Protein content of exosomes released by primary mouse cytotoxic CD8+ T cells (1 to 294 of 589)

Cytotoxic T lymphocytes (CTLs) kill tumour and infected cells, and they also release small extracellular vesicles. These vesicles can arise from classical multivesicular bodies or from multicore granules, secretory compartments that also hold cytotoxic cargo. Here, exosomes were isolated from cultures of expanded primary mouse CD8+ CTLs, separated on a gel, digested with trypsin and identified by mass spectrometry, with amounts estimated by spectral counting.

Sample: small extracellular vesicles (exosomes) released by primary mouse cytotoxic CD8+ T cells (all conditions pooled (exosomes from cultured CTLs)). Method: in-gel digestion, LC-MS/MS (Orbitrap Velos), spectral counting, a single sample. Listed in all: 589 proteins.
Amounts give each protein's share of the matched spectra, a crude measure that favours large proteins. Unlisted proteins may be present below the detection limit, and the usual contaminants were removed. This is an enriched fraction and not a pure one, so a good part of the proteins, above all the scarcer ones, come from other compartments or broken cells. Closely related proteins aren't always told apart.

| rank | gene name | name | amount (%) | usual location |
| --- | --- | --- | --- | --- |
| 1 | Actb | Actin, cytoplasmic 1 | 3.7 | cytoplasm and cytoskeleton |
| 2 | Msn | Moesin | 3.2 | cell membrane and cytoplasm |
| 3 | Ptprc | Receptor-type tyrosine-protein phosphatase C | 2.2 | cell membrane and membrane raft |
| 4 | Hspa8 | Heat shock cognate 71 kDa protein | 1.6 | cytoplasm and melanosome |
| 5 | Lcp1 | Plastin-2 | 1.5 | cytoplasm and cytoskeleton |
| 6 | Anxa6 | Annexin A6 | 1.4 | cytoplasm and melanosome |
| 7 | Hsp90ab1 | Heat shock protein HSP 90-beta | 1.3 | cytoplasm and melanosome |
| 8 | Pkm | Pyruvate kinase PKM | 1.2 | cytoplasm and nucleus |
| 9 | Itgal | Integrin alpha-L | 1.2 | cell membrane |
| 10 | Gapdh | Glyceraldehyde-3-phosphate dehydrogenase | 1.1 | cytoplasm and cytosol |
| 11 | Eno1 | Alpha-enolase | 1.1 | cytoplasm and cell membrane |
| 12 | Tubb5 | Tubulin beta-5 chain | 0.95 | cytoplasm and cytoskeleton |
| 13 | Iqgap1 | Ras GTPase-activating-like protein IQGAP1 | 0.95 | cell membrane and nucleus |
| 14 | Atp1a1 | Sodium/potassium-transporting ATPase subunit alpha-1 | 0.88 | cell membrane and basolateral cell membrane |
| 15 | Clic1 | Chloride intracellular channel protein 1 | 0.88 | nucleus and cytoplasm |
| 16 | Tln1 | Talin-1 | 0.86 | cell projection and ruffle membrane |
| 17 | Eef1a1 | Elongation factor 1-alpha 1 | 0.85 | cytoplasm and nucleus |
| 18 | Eef2 | Elongation factor 2 | 0.84 | cytoplasm and nucleus |
| 19 | Pgk1 | Phosphoglycerate kinase 1 | 0.84 | cytoplasm and cytosol |
| 20 | Ldha | L-lactate dehydrogenase A chain | 0.8 | cytoplasm |
| 21 | Anxa2 | Annexin A2 | 0.79 | secreted and extracellular space |
| 22 | Itgb2 | Integrin beta-2 | 0.77 | cell membrane and membrane raft |
| 23 | Tuba1b | Tubulin alpha-1B chain | 0.74 | cytoplasm and cytoskeleton |
| 24 | Fasn | Fatty acid synthase | 0.74 | cytoplasm and melanosome |
| 25 | Ppia | Peptidyl-prolyl cis-trans isomerase A | 0.71 | cytoplasm and secreted |
| 26 | Actn4 | Alpha-actinin-4 | 0.68 | nucleus and cytoplasm |
| 27 | Pfn1 | Profilin-1 | 0.68 | cytoplasm and cytoskeleton |
| 28 | Thy1 | Thy-1 membrane glycoprotein | 0.67 | cell membrane |
| 29 | Ezr | Ezrin | 0.67 | apical cell membrane and cell projection |
| 30 | Gnai2 | Guanine nucleotide-binding protein G(i) subunit alpha-2 | 0.66 | cytoplasm and cytoskeleton |
| 31 | Cltc | Clathrin heavy chain 1 | 0.66 | cytoplasmic vesicle membrane and membrane |
| 32 | Cfl1 | Cofilin-1 | 0.65 | nucleus and cytoplasm |
| 33 | Myo1g | Unconventional myosin-Ig | 0.64 | cell membrane and cell projection |
| 34 | Ywhae | 14-3-3 protein epsilon | 0.63 | nucleus and cytoplasm |
| 35 | Flna | Filamin-A | 0.62 | cytoplasm and cell cortex |
| 36 | Aldoa | Fructose-bisphosphate aldolase A | 0.61 | cytoplasm and myofibril |
| 37 | Tkt | Transketolase | 0.56 |  |
| 38 | Ywhaz | 14-3-3 protein zeta/delta | 0.54 | cytoplasm and melanosome |
| 39 | Rdx | Radixin | 0.5 | cell membrane and cytoplasm |
| 40 | Pdcd6ip | Programmed cell death 6-interacting protein | 0.48 | cytoplasm and cytosol |
| 41 | Vcp | Transitional endoplasmic reticulum ATPase | 0.48 | cytoplasm and cytosol |
| 42 | Rap1b | Ras-related protein Rap-1b | 0.48 | cell membrane and cytoplasm |
| 43 | Hsp90aa1 | Heat shock protein HSP 90-alpha | 0.48 | nucleus and cytoplasm |
| 44 | Spn | Leukosialin | 0.47 | membrane and cell projection |
| 45 | Cyfip2 | Cytoplasmic FMR1-interacting protein 2 | 0.46 | cytoplasm and nucleus |
| 46 | Coro1a | Coronin-1A | 0.46 | cytoplasm and cytoskeleton |
| 47 | Tpi1 | Triosephosphate isomerase | 0.44 | cytoplasm |
| 48 | Slc3a2 | Amino acid transporter heavy chain SLC3A2 | 0.41 | apical cell membrane and cell membrane |
| 49 | Lck | Proto-oncogene tyrosine-protein kinase LCK | 0.4 | cell membrane and cytoplasm |
| 50 | Gnb1 | Guanine nucleotide-binding protein G(I)/G(S)/G(T) subunit beta-1 | 0.39 |  |
| 51 | Myh9 | Myosin-9 | 0.39 | cytoplasm and cytoskeleton |
| 52 | Nherf1 | Na(+)/H(+) exchange regulatory cofactor NHE-RF1 | 0.38 | cytoplasm and apical cell membrane |
| 53 | Gdi2 | Rab GDP dissociation inhibitor beta | 0.37 | cytoplasm and membrane |
| 54 | Tagln2 | Transgelin-2 | 0.36 |  |
| 55 | Icam1 | Intercellular adhesion molecule 1 | 0.36 | membrane |
| 56 | Clic4 | Chloride intracellular channel protein 4 | 0.35 | cytoplasm and cytoskeleton |
| 57 | Arf3/Arf1 | ADP-ribosylation factor 3 | 0.35 | Golgi and cytoplasm |
| 58 | Ubb/Ubc/Rps27a/… | Polyubiquitin-B | 0.34 | cytoplasm and nucleus |
| 59 | Gpi | Glucose-6-phosphate isomerase | 0.34 | cytoplasm and secreted |
| 60 | Cct8 | T-complex protein 1 subunit theta | 0.34 | cytoplasm and cytoskeleton |
| 61 | Ubash3a | Ubiquitin-associated and SH3 domain-containing protein A | 0.33 | cytoplasm and nucleus |
| 62 | Cct2 | T-complex protein 1 subunit beta | 0.33 | cytoplasm |
| 63 | Mdh2 | Malate dehydrogenase, mitochondrial | 0.32 | mitochondrion |
| 64 | Cap1 | Adenylyl cyclase-associated protein 1 | 0.31 | cell membrane |
| 65 | Cct3 | T-complex protein 1 subunit gamma | 0.31 | cytoplasm |
| 66 | Rps3 | Small ribosomal subunit protein uS3 | 0.31 | cytoplasm and nucleus |
| 67 | Ncl | Nucleolin | 0.3 | nucleus and nucleolus |
| 68 | Tcp1 | T-complex protein 1 subunit alpha | 0.3 | cytoplasm and cytosol |
| 69 | Wdr1 | WD repeat-containing protein 1 | 0.3 | cytoplasm and cytoskeleton |
| 70 | Uba1 | Ubiquitin-like modifier-activating enzyme 1 | 0.3 | cytoplasm and mitochondrion |
| 71 | Dync1h1 | Cytoplasmic dynein 1 heavy chain 1 | 0.29 | cytoplasm and cytoskeleton |
| 72 | Pgam1 | Phosphoglycerate mutase 1 | 0.29 |  |
| 73 | Iqgap2 | Ras GTPase-activating-like protein IQGAP2 | 0.27 |  |
| 74 | Nme1 | Nucleoside diphosphate kinase A | 0.27 | cytoplasm and nucleus |
| 75 | Pcna | Proliferating cell nuclear antigen | 0.26 | nucleus |
| 76 | H4c1 | Histone H4 | 0.26 | nucleus and chromosome |
| 77 | Slc44a2 | Choline transporter-like protein 2 | 0.26 | cell membrane and mitochondrion |
| 78 | Arhgdia | Rho GDP-dissociation inhibitor 1 | 0.25 | cytoplasm |
| 79 | H2-D1 | H-2 class I histocompatibility antigen, D-B alpha chain | 0.25 | membrane |
| 80 | Dip2b | Disco-interacting protein 2 homolog B | 0.25 | cell projection and dendrite |
| 81 | Arhgdib | Rho GDP-dissociation inhibitor 2 | 0.25 | cytoplasm and cytosol |
| 82 | Arpc1b | Actin-related protein 2/3 complex subunit 1B | 0.25 | cytoplasm and cytoskeleton |
| 83 | Slc1a5 | Neutral amino acid transporter B(0) | 0.25 | cell membrane and melanosome |
| 84 | Cct7 | T-complex protein 1 subunit eta | 0.24 | cytoplasm |
| 85 | Lgals1 | Galectin-1 | 0.24 | secreted and extracellular space |
| 86 | Rps4x | Small ribosomal subunit protein eS4 | 0.24 | cytoplasm and nucleus |
| 87 | Prdx1 | Peroxiredoxin-1 | 0.24 | cytoplasm |
| 88 | Rpsa | Small ribosomal subunit protein uS2 | 0.24 | cell membrane and cytoplasm |
| 89 | Cct5 | T-complex protein 1 subunit epsilon | 0.24 | cytoplasm and cytoskeleton |
| 90 | Eef1g | Elongation factor 1-gamma | 0.24 |  |
| 91 | Cct4 | T-complex protein 1 subunit delta | 0.24 | cytoplasm and melanosome |
| 92 | Kpnb1 | Importin subunit beta-1 | 0.24 | cytoplasm and nucleus |
| 93 | Vars1 | Valine--tRNA ligase | 0.23 |  |
| 94 | Capzb | F-actin-capping protein subunit beta | 0.23 | cytoplasm and cytoskeleton |
| 95 | Psme1 | Proteasome activator complex subunit 1 | 0.23 |  |
| 96 | Sptbn1 | Spectrin beta chain, non-erythrocytic 1 | 0.23 | cytoplasm and cytoskeleton |
| 97 | Pabpc1 | Polyadenylate-binding protein 1 | 0.23 | cytoplasm and stress granule |
| 98 | Rack1 | Small ribosomal subunit protein RACK1 | 0.22 | cell membrane and cytoplasm |
| 99 | Emb | Embigin | 0.22 | cell membrane and synapse |
| 100 | Arpc4 | Actin-related protein 2/3 complex subunit 4 | 0.22 | cytoplasm and cytoskeleton |
| 101 | Cd47 | Leukocyte surface antigen CD47 | 0.22 | cell membrane |
| 102 | Lmnb1 | Lamin-B1 | 0.22 | nucleus |
| 103 | Actn1 | Alpha-actinin-1 | 0.22 | cytoplasm and cytoskeleton |
| 104 | Ipo5 | Importin-5 | 0.21 | cytoplasm and nucleus |
| 105 | Actr2 | Actin-related protein 2 | 0.21 | cytoplasm and cytoskeleton |
| 106 | Nckap1l | Nck-associated protein 1-like | 0.21 | membrane and cytoplasm |
| 107 | Dock8 | Dedicator of cytokinesis protein 8 | 0.21 | cytoplasm and cell membrane |
| 108 | Cand1 | Cullin-associated NEDD8-dissociated protein 1 | 0.21 | cytoplasm and nucleus |
| 109 | Atic | Bifunctional purine biosynthesis protein ATIC | 0.21 | cytoplasm and cytosol |
| 110 | Ywhah | 14-3-3 protein eta | 0.21 | cytoplasm |
| 111 | Ran | GTP-binding nuclear protein Ran | 0.21 | nucleus and cytoplasm |
| 112 | Cd8b | T-cell surface glycoprotein CD8 beta chain | 0.2 | membrane |
| 113 | Cd48 | CD48 antigen | 0.2 | cell membrane and membrane raft |
| 114 | Cdc42 | Cell division control protein 42 homolog | 0.2 | cell membrane and midbody |
| 115 | Aco2 | Aconitate hydratase, mitochondrial | 0.2 | mitochondrion |
| 116 | Actr3 | Actin-related protein 3 | 0.2 | cytoplasm and cytoskeleton |
| 117 | Cd5 | T-cell surface glycoprotein CD5 | 0.2 | cell membrane |
| 118 | Cd44 | CD44 antigen | 0.18 | cell membrane and cell projection |
| 119 | Anxa5 | Annexin A5 | 0.18 |  |
| 120 | Arpc2 | Actin-related protein 2/3 complex subunit 2 | 0.18 | cytoplasm and cytoskeleton |
| 121 | P10404 | MLV-related proviral Env polyprotein | 0.18 | virion membrane and cell membrane |
| 122 | Cotl1 | Coactosin-like protein | 0.18 | cytoplasm and cytoskeleton |
| 123 | H2bc7/H2bc14/H2bc3/… | Histone H2B type 1-F/J/L | 0.18 | nucleus and chromosome |
| 124 | Ppp1ca | Serine/threonine-protein phosphatase PP1-alpha catalytic subunit | 0.18 | cytoplasm and nucleus |
| 125 | Phgdh | D-3-phosphoglycerate dehydrogenase | 0.18 |  |
| 126 | Slc16a1 | Monocarboxylate transporter 1 | 0.18 | cell membrane and basolateral cell membrane |
| 127 | Ywhaq | 14-3-3 protein theta | 0.17 | cytoplasm |
| 128 | Sdcbp | Syntenin-1 | 0.17 | cell junction and focal adhesion |
| 129 | H2-K1 | H-2 class I histocompatibility antigen, K-B alpha chain | 0.17 | membrane |
| 130 | Capza1 | F-actin-capping protein subunit alpha-1 | 0.17 | cytoplasm and cytoskeleton |
| 131 | Ehd3 | EH domain-containing protein 3 | 0.17 | recycling endosome membrane and cell membrane |
| 132 | Samhd1 | Deoxynucleoside triphosphate triphosphohydrolase SAMHD1 | 0.17 | nucleus and chromosome |
| 133 | Prpf8 | Pre-mRNA-processing-splicing factor 8 | 0.17 | nucleus |
| 134 | Hspa9 | Stress-70 protein, mitochondrial | 0.17 | mitochondrion and nucleus |
| 135 | Rab7a | Ras-related protein Rab-7a | 0.16 | cytoplasmic vesicle and phagosome membrane |
| 136 | Hspa4 | Heat shock 70 kDa protein 4 | 0.16 | cytoplasm |
| 137 | Rras2 | Ras-related protein R-Ras2 | 0.16 | cell membrane and Golgi |
| 138 | Ppp2r1a | Serine/threonine-protein phosphatase 2A 65 kDa regulatory subunit A alpha isoform | 0.16 | cytoplasm and nucleus |
| 139 | Hprt1 | Hypoxanthine-guanine phosphoribosyltransferase | 0.16 | cytoplasm |
| 140 | Eef1d | Elongation factor 1-delta | 0.16 | nucleus |
| 141 | H2ac4/H2ac20/Hist2h2aa1/… | Histone H2A type 1-B | 0.16 | nucleus and chromosome |
| 142 | Cd6 | T-cell differentiation antigen CD6 | 0.16 | cell membrane |
| 143 | Rab11b | Ras-related protein Rab-11B | 0.16 | recycling endosome membrane and cytoplasmic vesicle |
| 144 | Ahcy | Adenosylhomocysteinase | 0.16 | cytoplasm and melanosome |
| 145 | Stip1 | Stress-induced-phosphoprotein 1 | 0.16 | cytoplasm and nucleus |
| 146 | Gnb2 | Guanine nucleotide-binding protein G(I)/G(S)/G(T) subunit beta-2 | 0.16 | cytoplasm and perinuclear region |
| 147 | Rab8a | Ras-related protein Rab-8A | 0.15 | cell membrane and Golgi |
| 148 | Pi4ka | Phosphatidylinositol 4-kinase alpha | 0.15 | cytoplasm and cell membrane |
| 149 | Pfkp | ATP-dependent 6-phosphofructokinase, platelet type | 0.15 | cytoplasm |
| 150 | Xpo1 | Exportin-1 | 0.15 | cytoplasm and nucleus |
| 151 | Psma5 | Proteasome subunit alpha type-5 | 0.15 | cytoplasm and nucleus |
| 152 | Snrnp200 | U5 small nuclear ribonucleoprotein 200 kDa helicase | 0.15 | nucleus |
| 153 | Stk10 | Serine/threonine-protein kinase 10 | 0.15 | cell membrane |
| 154 | Gna13 | Guanine nucleotide-binding protein subunit alpha-13 | 0.15 | membrane and melanosome |
| 155 | Npm1 | Nucleophosmin | 0.15 | nucleus and nucleolus |
| 156 | Cnp | 2',3'-cyclic-nucleotide 3'-phosphodiesterase | 0.15 | membrane and melanosome |
| 157 | Dock2 | Dedicator of cytokinesis protein 2 | 0.14 | endomembrane system and cytoplasm |
| 158 | Psmb3 | Proteasome subunit beta type-3 | 0.14 | cytoplasm and nucleus |
| 159 | Hnrnpk | Heterogeneous nuclear ribonucleoprotein K | 0.14 | cytoplasm and nucleus |
| 160 | Fermt3 | Fermitin family homolog 3 | 0.14 | cell projection and podosome |
| 161 | Gnai3 | Guanine nucleotide-binding protein G(i) subunit alpha-3 | 0.14 | cytoplasm and cell membrane |
| 162 | Lta4h | Leukotriene A-4 hydrolase | 0.14 | cytoplasm |
| 163 | Dock11 | Dedicator of cytokinesis protein 11 | 0.14 |  |
| 164 | Rasal3 | RAS protein activator like-3 | 0.14 | cytoplasm and cell cortex |
| 165 | Cct6a | T-complex protein 1 subunit zeta | 0.14 | cytoplasm |
| 166 | Ly9 | T-lymphocyte surface antigen Ly-9 | 0.14 | membrane and cell membrane |
| 167 | Rhoa | Transforming protein RhoA | 0.14 | cell membrane and cytoplasm |
| 168 | Psme2 | Proteasome activator complex subunit 2 | 0.14 |  |
| 169 | Psma3 | Proteasome subunit alpha type-3 | 0.14 | cytoplasm and nucleus |
| 170 | Pgd | 6-phosphogluconate dehydrogenase, decarboxylating | 0.14 | cytoplasm |
| 171 | Rpl6 | Large ribosomal subunit protein eL6 | 0.13 | cytoplasm and cytosol |
| 172 | Arpc3 | Actin-related protein 2/3 complex subunit 3 | 0.13 | cytoplasm and cytoskeleton |
| 173 | Rpl12 | Large ribosomal subunit protein uL11 | 0.13 | cytoplasm |
| 174 | Impdh2 | Inosine-5'-monophosphate dehydrogenase 2 | 0.13 | cytoplasm and nucleus |
| 175 | Cd3g | T-cell surface glycoprotein CD3 gamma chain | 0.13 | membrane |
| 176 | Rhog | Rho-related GTP-binding protein RhoG | 0.13 | cell membrane |
| 177 | Cse1l | Exportin-2 | 0.13 | cytoplasm and nucleus |
| 178 | Mdh1 | Malate dehydrogenase, cytoplasmic | 0.13 | cytoplasm and cytosol |
| 179 | Psma7 | Proteasome subunit alpha type-7 | 0.13 | cytoplasm and nucleus |
| 180 | Eif4a1 | Eukaryotic initiation factor 4A-I | 0.13 | cytoplasm and perinuclear region |
| 181 | Rpl4 | Large ribosomal subunit protein uL4 | 0.13 | cytoplasm |
| 182 | Cd82 | CD82 antigen | 0.13 | cell membrane and cytoplasmic vesicle |
| 183 | Slc7a5 | Large neutral amino acids transporter small subunit 1 | 0.13 | apical cell membrane and cell membrane |
| 184 | Akr1b1 | Aldo-keto reductase family 1 member B1 | 0.12 | cytoplasm |
| 185 | Dpysl2 | Dihydropyrimidinase-related protein 2 | 0.12 | cytoplasm and cytosol |
| 186 | Sptan1 | Spectrin alpha chain, non-erythrocytic 1 | 0.12 | cytoplasm and cytoskeleton |
| 187 | Ptpn6 | Tyrosine-protein phosphatase non-receptor type 6 | 0.12 | cytoplasm and nucleus |
| 188 | Rac1 | Ras-related C3 botulinum toxin substrate 1 | 0.12 | cell membrane and melanosome |
| 189 | Rplp0 | Large ribosomal subunit protein uL10 | 0.12 | nucleus and cytoplasm |
| 190 | Rap2c | Ras-related protein Rap-2c | 0.12 | cytoplasm and recycling endosome membrane |
| 191 | Rps3a | Small ribosomal subunit protein eS1 | 0.12 | cytoplasm and nucleus |
| 192 | Cd247 | T-cell surface glycoprotein CD3 zeta chain | 0.12 | cell membrane |
| 193 | Psma6 | Proteasome subunit alpha type-6 | 0.12 | cytoplasm and nucleus |
| 194 | Bsg | Basigin | 0.11 | cell membrane and photoreceptor inner segment |
| 195 | Cndp2 | Cytosolic non-specific dipeptidase | 0.11 | cytoplasm |
| 196 | Ywhab | 14-3-3 protein beta/alpha | 0.11 | cytoplasm and melanosome |
| 197 | Trpv2 | Transient receptor potential cation channel subfamily V member 2 | 0.11 | cell membrane and cytoplasm |
| 198 | Cyrib | CYFIP-related Rac1 interactor B | 0.11 | membrane and mitochondrion |
| 199 | Ddx39a | ATP-dependent RNA helicase DDX39A | 0.11 | nucleus and cytoplasm |
| 200 | Psma4 | Proteasome subunit alpha type-4 | 0.11 | cytoplasm and nucleus |
| 201 | Glipr2 | Golgi-associated plant pathogenesis-related protein 1 | 0.11 | Golgi |
| 202 | Eif5a | Eukaryotic translation initiation factor 5A-1 | 0.11 | cytoplasm and nucleus |
| 203 | Rpl7 | Large ribosomal subunit protein uL30 | 0.11 | cytoplasm |
| 204 | Rab5c | Ras-related protein Rab-5C | 0.11 | cell membrane and early endosome membrane |
| 205 | Rap1a | Ras-related protein Rap-1A | 0.11 | cell membrane and cell junction |
| 206 | Adgre5 | Adhesion G protein-coupled receptor E5 | 0.11 | cell membrane and secreted |
| 207 | Cblb | E3 ubiquitin-protein ligase CBL-B | 0.11 | cytoplasm |
| 208 | Shmt2 | Serine hydroxymethyltransferase, mitochondrial | 0.11 | mitochondrion and cytoplasm |
| 209 | Dock10 | Dedicator of cytokinesis protein 10 | 0.11 | nucleus and cytoplasm |
| 210 | Rps16 | Small ribosomal subunit protein uS9 | 0.11 | cytoplasm and nucleus |
| 211 | Rab35 | Ras-related protein Rab-35 | 0.11 | cell membrane and membrane |
| 212 | Set | Protein SET | 0.11 | cytoplasm and cytosol |
| 213 | Mif | Macrophage migration inhibitory factor | 0.11 | secreted and cytoplasm |
| 214 | Rpl23 | Large ribosomal subunit protein uL14 | 0.1 | cytoplasm |
| 215 | Rps18 | Small ribosomal subunit protein uS13 | 0.1 | cytoplasm |
| 216 | Paics | Bifunctional phosphoribosylaminoimidazole carboxylase/phosphoribosylaminoimidazole succinocarboxamide synthetase | 0.1 |  |
| 217 | Ube2n | Ubiquitin-conjugating enzyme E2 N | 0.1 | nucleus and cytoplasm |
| 218 | Pcbp1 | Poly(rC)-binding protein 1 | 0.1 | nucleus and cytoplasm |
| 219 | Hnrnpa2b1 | Heterogeneous nuclear ribonucleoproteins A2/B1 | 0.1 | nucleus and nucleoplasm |
| 220 | Cs | Citrate synthase, mitochondrial | 0.1 | mitochondrion |
| 221 | Tfrc | Transferrin receptor protein 1 | 0.1 | cell membrane and melanosome |
| 222 | Psat1 | Phosphoserine aminotransferase | 0.1 |  |
| 223 | Ly6c2 | Lymphocyte antigen 6C2 | 0.1 | cell membrane |
| 224 | Cab39 | Calcium-binding protein 39 | 0.1 | cytoplasm |
| 225 | Mthfd1 | C-1-tetrahydrofolate synthase, cytoplasmic | 0.1 | cytoplasm |
| 226 | Gnas | Guanine nucleotide-binding protein G(s) subunit alpha isoforms short | 0.1 | cell membrane |
| 227 | Rpl5 | Large ribosomal subunit protein uL18 | 0.1 | cytoplasm and nucleus |
| 228 | Rps9 | Small ribosomal subunit protein uS4 | 0.1 | cytoplasm and nucleus |
| 229 | Psma2 | Proteasome subunit alpha type-2 | 0.1 | cytoplasm and nucleus |
| 230 | Ywhag | 14-3-3 protein gamma | 0.1 | cytoplasm and cytosol |
| 231 | Psmb4 | Proteasome subunit beta type-4 | 0.092 | cytoplasm and nucleus |
| 232 | Ern1 | Serine/threonine-protein kinase/endoribonuclease IRE1 | 0.092 | endoplasmic reticulum |
| 233 | Slc29a1 | Equilibrative nucleoside transporter 1 | 0.092 | basolateral cell membrane and apical cell membrane |
| 234 | Taldo1 | Transaldolase | 0.092 | nucleus and cytoplasm |
| 235 | Nme2 | Nucleoside diphosphate kinase B | 0.092 | cytoplasm and cell projection |
| 236 | Afm | Afamin | 0.092 | secreted |
| 237 | Slc16a3 | Monocarboxylate transporter 4 | 0.092 | cell membrane and basolateral cell membrane |
| 238 | Cd2 | T-cell surface antigen CD2 | 0.092 | cell membrane |
| 239 | Cd3e | T-cell surface glycoprotein CD3 epsilon chain | 0.092 | cell membrane |
| 240 | Psmb2 | Proteasome subunit beta type-2 | 0.092 | cytoplasm and nucleus |
| 241 | Actbl2 | Beta-actin-like protein 2 | 0.092 | cytoplasm and cytoskeleton |
| 242 | Eif3b | Eukaryotic translation initiation factor 3 subunit B | 0.092 | cytoplasm and stress granule |
| 243 | Anxa11 | Annexin A11 | 0.092 | cytoplasm and melanosome |
| 244 | Myo1c | Unconventional myosin-Ic | 0.092 | cytoplasm and nucleus |
| 245 | Acly | ATP-citrate synthase | 0.092 | cytoplasm and cytosol |
| 246 | Rab10 | Ras-related protein Rab-10 | 0.092 | cytoplasmic vesicle membrane and Golgi |
| 247 | Got2 | Aspartate aminotransferase, mitochondrial | 0.092 | mitochondrion and cell membrane |
| 248 | Itgb1 | Integrin beta-1 | 0.092 | cell membrane and cell projection |
| 249 | Rpl18a | Large ribosomal subunit protein eL20 | 0.092 | cytoplasm |
| 250 | Slc7a1 | High affinity cationic amino acid transporter 1 | 0.092 | cell membrane |
| 251 | Park7 | Parkinson disease protein 7 homolog | 0.092 | cell membrane and cytoplasm |
| 252 | Arpc5 | Actin-related protein 2/3 complex subunit 5 | 0.092 | cytoplasm and cytoskeleton |
| 253 | Gars1 | Glycine--tRNA ligase | 0.092 | cytoplasm and mitochondrion |
| 254 | Eif3a | Eukaryotic translation initiation factor 3 subunit A | 0.092 | cytoplasm and cytoskeleton |
| 255 | Dpp4 | Dipeptidyl peptidase 4 | 0.092 | secreted and cell membrane |
| 256 | Prdx2 | Peroxiredoxin-2 | 0.092 | cytoplasm |
| 257 | Ddx5 | Probable ATP-dependent RNA helicase DDX5 | 0.092 | nucleus and nucleolus |
| 258 | Tpp2 | Tripeptidyl-peptidase 2 | 0.092 | cytoplasm and nucleus |
| 259 | Sf3b3 | Splicing factor 3B subunit 3 | 0.092 | nucleus |
| 260 | Txn | Thioredoxin | 0.082 | nucleus and cytoplasm |
| 261 | Tubb4b | Tubulin beta-4B chain | 0.082 | cytoplasm and cytoskeleton |
| 262 | Gng2 | Guanine nucleotide-binding protein G(I)/G(S)/G(O) subunit gamma-2 | 0.082 | cell membrane |
| 263 | Mvp | Major vault protein | 0.082 | cytoplasm and nucleus |
| 264 | Vps35 | Vacuolar protein sorting-associated protein 35 | 0.082 | cytoplasm and membrane |
| 265 | Atp1b3 | Sodium/potassium-transporting ATPase subunit beta-3 | 0.082 | apical cell membrane and basolateral cell membrane |
| 266 | Rpl11 | Large ribosomal subunit protein uL5 | 0.082 | nucleus and nucleolus |
| 267 | Rpl3 | Large ribosomal subunit protein uL3 | 0.082 | nucleus and nucleolus |
| 268 | Tnik | Traf2 and NCK-interacting protein kinase | 0.082 | nucleus and cytoplasm |
| 269 | Atp2b1 | Plasma membrane calcium-transporting ATPase 1 | 0.082 | cell membrane and basolateral cell membrane |
| 270 | Stk26 | Serine/threonine-protein kinase 26 | 0.082 | cytoplasm and Golgi |
| 271 | Dhx15 | ATP-dependent RNA helicase DHX15 | 0.082 | nucleus and nucleolus |
| 272 | Ly75 | Lymphocyte antigen 75 | 0.082 | membrane |
| 273 | B2m | Beta-2-microglobulin | 0.082 | secreted |
| 274 | Trac | T-cell receptor alpha chain constant | 0.082 | cell membrane |
| 275 | Cd3d | T-cell surface glycoprotein CD3 delta chain | 0.082 | membrane |
| 276 | Sod1 | Superoxide dismutase [Cu-Zn] | 0.082 | cytoplasm and nucleus |
| 277 | Hnrnpab | Heterogeneous nuclear ribonucleoprotein A/B | 0.082 | nucleus and cytoplasm |
| 278 | Rpl14 | Large ribosomal subunit protein eL14 | 0.082 | cytoplasm |
| 279 | Cr1l | Complement component receptor 1-like protein | 0.082 | membrane |
| 280 | Capza2 | F-actin-capping protein subunit alpha-2 | 0.082 |  |
| 281 | Wasf2 | Actin-binding protein WASF2 | 0.082 | cytoplasm and cytoskeleton |
| 282 | Ap2b1 | AP-2 complex subunit beta | 0.082 | cell membrane and membrane |
| 283 | Abracl | Costars family protein ABRACL | 0.072 |  |
| 284 | Psma1 | Proteasome subunit alpha type-1 | 0.072 | cytoplasm and nucleus |
| 285 | Rpl27 | Large ribosomal subunit protein eL27 | 0.072 | cytoplasm and cytosol |
| 286 | Galk1 | Galactokinase | 0.072 |  |
| 287 | Rps20 | Small ribosomal subunit protein uS10 | 0.072 | cytoplasm |
| 288 | H3-5/H3c1/H3c2/… | Histone H3.3C | 0.072 | nucleus and chromosome |
| 289 | Lsp1 | Lymphocyte-specific protein 1 | 0.072 | cell membrane |
| 290 | Eef1b | Elongation factor 1-beta | 0.072 |  |
| 291 | Rac2 | Ras-related C3 botulinum toxin substrate 2 | 0.072 | cytoplasm and membrane |
| 292 | S100a10 | Protein S100-A10 | 0.072 |  |
| 293 | Cd226 | CD226 antigen | 0.072 | cell membrane |
| 294 | Rala | Ras-related protein Ral-A | 0.072 | cell membrane and cleavage furrow |

The vesicles carry many leukocyte surface proteins, including CD45 (Ptprc), both chains of the LFA-1 integrin (Itgal, Itgb2), Thy-1, leukosialin (Spn) and CD28, together with the membrane-associated kinase Lck, consistent with membrane derived from T cells. Markers common to exosomes are also prominent: the ESCRT-associated protein Alix (Pdcd6ip), the ERM proteins moesin, ezrin and radixin, annexins, 14-3-3 proteins and Hsc70. Values are each protein's share of all spectra in the sample, not absolute amounts, and spectral counting tends to favour large, abundant proteins, so the order is only a rough guide to relative amount.